CG5290 (RE04643p), Drosophila melanogaster

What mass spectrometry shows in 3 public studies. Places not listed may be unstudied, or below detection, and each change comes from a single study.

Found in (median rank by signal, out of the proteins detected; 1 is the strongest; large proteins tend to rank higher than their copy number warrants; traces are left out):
whole body: rank 1900 of 3100 (1 study)
head: rank 3500 of 5300 (1 study)

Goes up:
indirect flight muscles of adult Drosophila melanogaster | salm knockdown vs wild type | 3.9× (n=2)